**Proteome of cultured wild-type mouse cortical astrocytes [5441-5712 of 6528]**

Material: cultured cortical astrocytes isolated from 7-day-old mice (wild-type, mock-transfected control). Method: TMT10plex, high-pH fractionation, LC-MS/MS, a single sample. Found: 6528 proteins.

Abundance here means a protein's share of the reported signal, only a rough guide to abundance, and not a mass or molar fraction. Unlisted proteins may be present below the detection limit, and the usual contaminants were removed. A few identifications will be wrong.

rank,gene,accession,name,share (ppm)
5441,EPN2,J3QNT7,Epsin-2,23
5442,D630003M21Rik,A2AC60,Protein D630003M21Rik,23
5443,Fbxo9,Q8BK06,F-box only protein 9,23
5444,ICA1,D3Z118,Islet cell autoantigen 1,23
5445,FUOM,D3YWS7,Fucose mutarotase,23
5446,Pde6d,O55057,"Retinal rod rhodopsin-sensitive cGMP 3',5'-cyclic phosphodiesterase subunit delta",23
5447,Gnptab,Q69ZN6,N-acetylglucosamine-1-phosphotransferase subunits alpha/beta,23
5448,Ldb3,Q9JKS4,LIM domain-binding protein 3,23
5449,Phkg1,P07934,"Phosphorylase b kinase gamma catalytic chain, skeletal muscle/heart isoform",23
5450,FGD4,F8WGX0,"FYVE, RhoGEF and PH domain-containing protein 4",23
5451,Cd40,P27512,Tumor necrosis factor receptor superfamily member 5,23
5452,Telo2,Q9DC40,Telomere length regulation protein TEL2 homolog,23
5453,Zhx1,P70121,Zinc fingers and homeoboxes protein 1,23
5454,Dennd3,A2RT67,DENN domain-containing protein 3,23
5455,Shprh,Q7TPQ3,E3 ubiquitin-protein ligase SHPRH,23
5456,Erlin1,Q91X78,Erlin-1,23
5457,Vars2,Q3U2A8,"Valine--tRNA ligase, mitochondrial",22
5458,Golm1,Q91XA2,Golgi membrane protein 1,22
5459,Borcs8,D3Z373,Protein Borcs8,22
5460,Dok2,O70469,Docking protein 2,22
5461,Fchsd2,Q3USJ8,F-BAR and double SH3 domains protein 2,22
5462,Wdr53,Q9DB94,WD repeat-containing protein 53,22
5463,SMTN,D3Z3Q3,Smoothelin,22
5464,Rhox5,P52651,Homeobox protein Rhox5,22
5465,Wdr76,A6PWY4,WD repeat-containing protein 76,22
5466,Prrc2a,Q7TSC1,Protein PRRC2A,22
5467,TSEN34,H7BX14,tRNA-splicing endonuclease subunit Sen34,22
5468,Pptc7,Q6NVE9,Protein phosphatase PTC7 homolog,22
5469,Nrde2,Q80XC6,Nuclear exosome regulator NRDE2,22
5470,Snca,O55042,Alpha-synuclein,22
5471,Ldb1,P70662,LIM domain-binding protein 1,22
5472,PHYHD1,A0A0A0MQG9,Phytanoyl-CoA dioxygenase domain-containing protein 1,22
5473,Tmem223,Q9CQE2,Transmembrane protein 223,22
5474,Tmem192,Q9CXT7,Transmembrane protein 192,22
5475,Tmem135,Q9CYV5,Transmembrane protein 135,22
5476,Txndc11,Q8K2W3,Thioredoxin domain-containing protein 11,22
5477,CPEB4,Q5SU47,Cytoplasmic polyadenylation element-binding protein 4,22
5478,Rps6ka4,Q9Z2B9,Ribosomal protein S6 kinase alpha-4,22
5479,Rabac1,Q9Z0S9,Prenylated Rab acceptor protein 1,22
5480,Tma16,Q9CR02,Translation machinery-associated protein 16,22
5481,Sirpa,P97797,Tyrosine-protein phosphatase non-receptor type substrate 1,22
5482,Aagab,Q8R2R3,Alpha- and gamma-adaptin-binding protein p34,22
5483,Slco1a4,Q9EP96,Solute carrier organic anion transporter family member 1A4,22
5484,Syde1,G3X960,Rho GTPase-activating protein SYDE1,22
5485,2410002F23RIK,Q3TE80,Protein 2410002F23Rik,22
5486,Tmem129,Q8K304,E3 ubiquitin-protein ligase TM129,22
5487,FAM135A,A0A087WP54,Protein FAM135A,22
5488,Tstd2,Q3U269,Thiosulfate sulfurtransferase/rhodanese-like domain-containing protein 2,22
5489,HAX1,A0A0G2JDP0,HCLS1-associated protein X-1,22
5490,Col11a1,Q61245,Collagen alpha-1(XI) chain,22
5491,Txnl4a,P83877,Thioredoxin-like protein 4A,22
5492,Nt5dc1,Q8C5P5,5'-nucleotidase domain-containing protein 1,22
5493,Map2k5,Q9WVS7,Dual specificity mitogen-activated protein kinase kinase 5,22
5494,FAM69A,D3YW04,Protein FAM69A,22
5495,LPIN2,E9PWN0,Phosphatidate phosphatase LPIN2,22
5496,Znrd2,P56873,Protein ZNRD2,22
5497,PLEKHA7,A0A0U1RPA0,Pleckstrin homology domain-containing family A member 7,22
5498,Tcf25,Q8R3L2,Ribosome quality control complex subunit TCF25,22
5499,Med28,Q920D3,Mediator of RNA polymerase II transcription subunit 28,22
5500,Sez6l2,Q4V9Z5,Seizure 6-like protein 2,22
5501,Kirrel1,Q80W68,Kin of IRRE-like protein 1,22
5502,Sec11c,Q9D8V7,Signal peptidase complex catalytic subunit SEC11C,22
5503,Csf1r,P09581,Macrophage colony-stimulating factor 1 receptor,22
5504,STARD13,F8WIY7,StAR-related lipid transfer protein 13,22
5505,Cdk12,Q14AX6,Cyclin-dependent kinase 12,22
5506,Q5XFZ0,Q5XFZ0,UPF0711 protein C18orf21 homolog,22
5507,GAS7,B1ATI9,Growth arrest-specific protein 7,21
5508,Edf1,Q9JMG1,Endothelial differentiation-related factor 1,21
5509,Yipf4,Q8C407,Protein YIPF4,21
5510,MKRN1,E9QAG7,E3 ubiquitin-protein ligase makorin-1,21
5511,LAMTOR1,A0A0A6YX02,Ragulator complex protein LAMTOR1,21
5512,Tmem9b,Q9JJR8,Transmembrane protein 9B,21
5513,Spats2,Q8K1N4,Spermatogenesis-associated serine-rich protein 2,21
5514,FAM3A,I7HJS7,Novel protein,21
5515,KLHL26,E9Q4C1,Kelch-like protein 26,21
5516,FNIP1,F6RJ64,Folliculin-interacting protein 1,21
5517,Bola1,Q9D8S9,BolA-like protein 1,21
5518,Tns2,Q8CGB6,Tensin-2,21
5519,Wars2,Q9CYK1,"Tryptophan--tRNA ligase, mitochondrial",21
5520,Cox11,Q6P8I6,"Cytochrome c oxidase assembly protein COX11, mitochondrial",21
5521,Kank4,Q6P9J5,KN motif and ankyrin repeat domain-containing protein 4,21
5522,AP5M1,A0A0R4J0K9,AP-5 complex subunit mu-1,21
5523,Irs2,P81122,Insulin receptor substrate 2,21
5524,Tspan18,Q80WR1,Tetraspanin-18,21
5525,NUF2,A0A0A6YW74,Kinetochore protein Nuf2,21
5526,Scyl3,Q9DBQ7,Protein-associating with the carboxyl-terminal domain of ezrin,21
5527,AMN1,B8JKU8,Protein Amn1,21
5528,Tsc22d2,E9Q7M2,TSC22 domain family protein 2,21
5529,LPGAT1,E9QL80,Acyl-CoA:lysophosphatidylglycerol acyltransferase 1,21
5530,Ppm1l,Q8BHN0,Protein phosphatase 1L,21
5531,TIMM17A,D3Z1K5,Mitochondrial import inner membrane translocase subunit Tim17-A,21
5532,Cop1,Q9R1A8,E3 ubiquitin-protein ligase COP1,21
5533,Snap29,Q9ERB0,Synaptosomal-associated protein 29,21
5534,KCTD9,E9PUA6,BTB/POZ domain-containing protein KCTD9,21
5535,Cgas,Q8C6L5,Cyclic GMP-AMP synthase,21
5536,Brd7,O88665,Bromodomain-containing protein 7,21
5537,TMCC1,F8WJ98,Transmembrane and coiled-coil domains protein 1,21
5538,Psme3ip1,Q91WE2,PSME3-interacting protein,21
5539,Cav2,Q9WVC3,Caveolin-2,21
5540,COIL,E9Q284,Coilin,21
5541,SLC25A44,Q3TMC4,"RIKEN cDNA B430110G05, isoform CRA_c",21
5542,Clvs1,Q9D4C9,Clavesin-1,21
5543,TAF12,E9QNT5,Transcription initiation factor TFIID subunit 12,21
5544,Timm29,Q8BGX2,Mitochondrial import inner membrane translocase subunit Tim29,21
5545,Bsdc1,Q80Y55,BSD domain-containing protein 1,21
5546,Arhgap42,B2RQE8,Rho GTPase-activating protein 42,21
5547,Chchd4,Q8VEA4,Mitochondrial intermembrane space import and assembly protein 40,21
5548,RCOR1,A0A140T8R7,REST corepressor 1,21
5549,Gadd45gip1,Q9CR59,Large ribosomal subunit protein mL64,21
5550,CARD19,B2RV71,Protein 1110007C09Rik,21
5551,NMNAT1,Q3V449,Nicotinamide-nucleotide adenylyltransferase,21
5552,WTAP,E0CYH0,"MCG16685, isoform CRA_d",21
5553,Qsox1,Q8BND5,Sulfhydryl oxidase 1,21
5554,GM20431,E9PY39,Protein Gm20431,21
5555,MPP3,Q6XE40,MAGUK p55 subfamily member 3,21
5556,Pyroxd2,Q3U4I7,Pyridine nucleotide-disulfide oxidoreductase domain-containing protein 2,21
5557,Fitm2,P59266,Acyl-coenzyme A diphosphatase FITM2,21
5558,ITGA11,A0A0B4J1F0,Integrin alpha-11,21
5559,Plce1,Q8K4S1,"1-phosphatidylinositol 4,5-bisphosphate phosphodiesterase epsilon-1",21
5560,Ccdc141,E9Q8Q6,Coiled-coil domain-containing protein 141,21
5561,Mapda,Q80SY6,N6-Methyl-AMP deaminase,21
5562,Atg101,Q9D8Z6,Autophagy-related protein 101,20
5563,BTBD10,E9Q6L8,BTB/POZ domain-containing protein 10,20
5564,Ift74,Q8BKE9,Intraflagellar transport protein 74 homolog,20
5565,Rab6b,P61294,Ras-related protein Rab-6B,20
5566,Ptprm,P28828,Receptor-type tyrosine-protein phosphatase mu,20
5567,Mcub,Q810S1,"Calcium uniporter regulatory subunit MCUb, mitochondrial",20
5568,H2az2,B2RVP5,Histone H2A,20
5569,LSM5,A0A0N4SVK3,U6 snRNA-associated Sm-like protein LSm5,20
5570,RGP1,Q3TDM6,RAB6A-GEF complex partner protein 2,20
5571,Alg10b,Q3UGP8,"Dol-P-Glc:Glc(2)Man(9)GlcNAc(2)-PP-Dol alpha-1,2-glucosyltransferase",20
5572,Zcchc9,Q8R1J3,Zinc finger CCHC domain-containing protein 9,20
5573,Dctpp1,Q9QY93,dCTP pyrophosphatase 1,20
5574,CCDC102A,B2RTE5,Coiled-coil domain containing 102A,20
5575,Trp53,I7HIK9,Cellular tumor antigen p53,20
5576,MIF4GD,A2A9W1,MIF4G domain-containing protein,20
5577,TTC13,D3YVV0,Protein Ttc13,20
5578,GRK5,Q3TST4,Protein-serine/threonine kinase,20
5579,Yipf5,Q9EQQ2,Protein YIPF5,20
5580,Mospd1,Q8VEL0,Motile sperm domain-containing protein 1,20
5581,Klhdc2,Q4G5Y1,Kelch domain-containing protein 2,20
5582,Utp14a,Q640M1,U3 small nucleolar RNA-associated protein 14 homolog A,20
5583,NRF1,Q99K73,Nrf1 protein,20
5584,BCL7B,D3YYL1,B-cell CLL/lymphoma 7 protein family member B,20
5585,Znf280c,Q6P3Y5,Zinc finger protein 280C,20
5586,Macrod1,Q922B1,ADP-ribose glycohydrolase MACROD1,20
5587,Chdh,Q8BJ64,"Choline dehydrogenase, mitochondrial",20
5588,RBM33,D3Z5I9,RNA-binding protein 33,20
5589,Cwc25,Q9DBF7,Pre-mRNA-splicing factor CWC25 homolog,20
5590,Spag7,Q7TNE3,Sperm-associated antigen 7,20
5591,Cmss1,Q9CZT6,Protein CMSS1,20
5592,Znf740,Q6NZQ6,Zinc finger protein 740,20
5593,Tmem165,P52875,Putative divalent cation/proton antiporter TMEM165,20
5594,ST3GAL5,A0A0R4J1J3,"Lactosylceramide alpha-2,3-sialyltransferase",20
5595,Trp53rkb,Q543M9,"MCG14605, isoform CRA_c",20
5596,Rangrf,Q9JIB0,Ran guanine nucleotide release factor,20
5597,Rpf1,Q7TND5,Ribosome production factor 1,20
5598,Scfd2,Q8BTY8,Sec1 family domain-containing protein 2,20
5599,Abhd1,Q9QZC8,Protein ABHD1,20
5600,Stx17,Q9D0I4,Syntaxin-17,20
5601,Rnd3,P61588,Rho-related GTP-binding protein RhoE,20
5602,Hsf1,P38532,Heat shock factor protein 1,20
5603,PYCR1,Q3UTR5,Pyrroline-5-carboxylate reductase,20
5604,Wdr54,Q9R0D8,WD repeat-containing protein 54,20
5605,Sgcd,P82347,Delta-sarcoglycan,20
5606,Bltp1,A2AAE1,Bridge-like lipid transfer protein family member 1,20
5607,Pole,Q9WVF7,DNA polymerase epsilon catalytic subunit A,20
5608,Casc3,Q8K3W3,Protein CASC3,20
5609,CENPF,E9Q3P4,Protein Cenpf,20
5610,FAM172A,E9QMA2,Protein FAM172A,20
5611,LLGL2,J3QJU5,Lethal(2) giant larvae protein homolog 2,20
5612,FAM193A,M0QWZ1,Protein FAM193A,20
5613,Qtrt1,Q9JMA2,Queuine tRNA-ribosyltransferase catalytic subunit 1,20
5614,Dck,P43346,Deoxycytidine kinase,20
5615,LYSMD2,G3X915,LysM and putative peptidoglycan-binding domain-containing protein 2,20
5616,Mindy1,Q76LS9,Ubiquitin carboxyl-terminal hydrolase MINDY-1,20
5617,Wdpcp,Q8C456,WD repeat-containing and planar cell polarity effector protein fritz homolog,20
5618,Ciao2a,Q9DCL2,Cytosolic iron-sulfur assembly component 2A,20
5619,Zer1,Q80ZJ6,Protein zer-1 homolog,20
5620,TACC3,Q6NV52,Transforming acidic coiled-coil-containing protein 3,20
5621,Timm10,P62073,Mitochondrial import inner membrane translocase subunit Tim10,20
5622,SYT1,H6RXZ1,Synaptotagmin I,20
5623,Tpcn2,Q8BWC0,Two pore channel protein 2,20
5624,Ttc33,Q9D6K7,Tetratricopeptide repeat protein 33,20
5625,Limd1,Q9QXD8,LIM domain-containing protein 1,20
5626,PTPN21,G5E8J4,"Protein tyrosine phosphatase, non-receptor type 21, isoform CRA_a",19
5627,Card9,A2AIV8,Caspase recruitment domain-containing protein 9,19
5628,CENPO,B8JK51,Centromere protein O,19
5629,Zbtb11,G5E8B9,Zinc finger and BTB domain-containing protein 11,19
5630,UBE2A,A0A0J9YUN2,Ubiquitin-conjugating enzyme E2 A,19
5631,Ttf1,Q62187,Transcription termination factor 1,19
5632,Tgoln1,Q4FJY3,Tgoln1 protein,19
5633,TAF6L,H3BK01,TAF6-like RNA polymerase II p300/CBP-associated factor-associated factor 65 kDa subunit 6L,19
5634,Asf1a,Q9CQE6,Histone chaperone ASF1A,19
5635,Phox2b,O35690,Paired mesoderm homeobox protein 2B,19
5636,Wasf1,Q8R5H6,Actin-binding protein WASF1,19
5637,KIF21A,E9Q0J5,Kinesin-like protein KIF21A,19
5638,IFT52,F6RBL8,Intraflagellar transport protein 52 homolog,19
5639,Aimp2,Q8R010,Aminoacyl tRNA synthase complex-interacting multifunctional protein 2,19
5640,CCDC167,D6RG69,Coiled-coil domain-containing protein 167,19
5641,Srebf2,Q3U1N2,Sterol regulatory element-binding protein 2,19
5642,CCDC127,E0CYX9,Coiled-coil domain-containing protein 127,19
5643,Tbc1d9,Q3UYK3,TBC1 domain family member 9,19
5644,SLC1A5,Q9ESU7,Neutral amino acid transporter ASCT2,19
5645,Gde1,Q9JL56,Glycerophosphodiester phosphodiesterase 1,19
5646,Ankrd27,Q3UMR0,Ankyrin repeat domain-containing protein 27,19
5647,Tceal3,A2AEC2,Transcription elongation factor A protein-like 3,19
5648,CD276,A6MDC5,CD276 antigen,19
5649,Pgap4,Q91YV9,GPI-N-acetylgalactosamine transferase PGAP4,19
5650,TERF2,D3YZ08,Telomeric repeat-binding factor 2,19
5651,Zcchc2,Q69ZB8,Zinc finger CCHC domain-containing protein 2,19
5652,Cox20,Q9D7J4,"Cytochrome c oxidase assembly protein COX20, mitochondrial",19
5653,Tmem68,Q9D850,DGAT1/2-independent enzyme synthesizing storage lipids,19
5654,Zfyve26,Q5DU37,Zinc finger FYVE domain-containing protein 26,19
5655,Ephb3,P54754,Ephrin type-B receptor 3,19
5656,Tmem201,A2A8U2,Transmembrane protein 201,19
5657,JADE3,A0A140T8R5,Protein Jade-3,19
5658,Lrrc75a,Q7TSF4,Leucine-rich repeat-containing protein 75A,19
5659,Rilpl1,Q9JJC6,RILP-like protein 1,19
5660,Arnt2,Q61324,Aryl hydrocarbon receptor nuclear translocator 2,19
5661,CLCN6,A2A7F6,Chloride channel protein,19
5662,NDUFAB1,F6ZFT1,Acyl carrier protein,19
5663,Cgrrf1,Q8BMJ7,Cell growth regulator with RING finger domain protein 1,19
5664,Dffa,O54786,DNA fragmentation factor subunit alpha,19
5665,LIMK1,E9PVB6,LIM domain kinase 1,19
5666,TTC14,E9PXW3,Tetratricopeptide repeat protein 14,19
5667,Dynlt1,P51807,Dynein light chain Tctex-type 1,19
5668,Szt2,A2A9C3,KICSTOR complex protein SZT2,19
5669,CCNH,Q3UUW5,Cyclin-H,19
5670,Hpcal1,P62748,Hippocalcin-like protein 1,19
5671,MRPS11,Q3U8Y1,"28S ribosomal protein S11, mitochondrial",19
5672,Scaf1,Q5U4C3,"Splicing factor, arginine/serine-rich 19",19
5673,Septin6,Q9R1T4,Septin-6,19
5674,Cry1,P97784,Cryptochrome-1,19
5675,Rbl2,Q64700,Retinoblastoma-like protein 2,19
5676,RAP1A,A0A0G2JE52,Ras-related protein Rap-1A,19
5677,Slc25a30,Q9CR58,Kidney mitochondrial carrier protein 1,19
5678,Tmem59,Q9QY73,Transmembrane protein 59,19
5679,GM561,Q3V460,"Gene model 561, (NCBI)",19
5680,RAB27B,Q549X4,"RAB27b, member RAS oncogene family, isoform CRA_a",19
5681,C1QBP,Q8R5L1,"Complement component 1 Q subcomponent-binding protein, mitochondrial",19
5682,Tyw5,A2RSX7,tRNA wybutosine-synthesizing protein 5,19
5683,MPV17,A0A0J9YVC7,Protein Mpv17,19
5684,Mfsd5,Q921Y4,Molybdate-anion transporter,19
5685,ABLIM2,E9Q0W6,Actin-binding LIM protein 2,19
5686,RAB27A,Q544U7,"RAB27A, member RAS oncogene family, isoform CRA_a",19
5687,Rogdi,Q3TDK6,Protein rogdi homolog,19
5688,INADL,A2ADS6,InaD-like protein,19
5689,IL18,K3W4N2,Interleukin-18,19
5690,Ndufaf5,A2APY7,"Arginine-hydroxylase NDUFAF5, mitochondrial",19
5691,Mier1,Q5UAK0,Mesoderm induction early response protein 1,19
5692,Nprl3,Q8VIJ8,GATOR1 complex protein NPRL3,19
5693,Fyttd1,Q91Z49,UAP56-interacting factor,19
5694,Ankrd13c,Q3UX43,Ankyrin repeat domain-containing protein 13C,19
5695,Dtnbp1,Q91WZ8,Dysbindin,19
5696,ALG14,A0A0G2JEH5,UDP-N-acetylglucosamine transferase subunit ALG14 homolog,19
5697,Megf8,P60882,Multiple epidermal growth factor-like domains protein 8,19
5698,Hddc3,Q9D114,"Guanosine-3',5'-bis(diphosphate) 3'-pyrophosphohydrolase MESH1",18
5699,GCOM1,E9PZ54,Protein Gcom1,18
5700,Tysnd1,Q9DBA6,Peroxisomal leader peptide-processing protease,18
5701,Hook1,Q8BIL5,Protein Hook homolog 1,18
5702,Znf668,Q8K2R5,Zinc finger protein 668,18
5703,Crygs,O35486,Gamma-crystallin S,18
5704,Cyb5r4,Q3TDX8,Cytochrome b5 reductase 4,18
5705,NAB2,Q3TYF1,NGFI-A-binding protein 2,18
5706,Mrs2,Q5NCE8,"Magnesium transporter MRS2 homolog, mitochondrial",18
5707,Ptgis,O35074,Prostacyclin synthase,18
5708,Lgalsl,Q8VED9,Galectin-related protein,18
5709,Tctn2,Q2MV57,Tectonic-2,18
5710,Ptprf,A2A8L5,Receptor-type tyrosine-protein phosphatase F,18
5711,Slc8a2,Q8K596,Sodium/calcium exchanger 2,18
5712,N4bp1,Q6A037,NEDD4-binding protein 1,18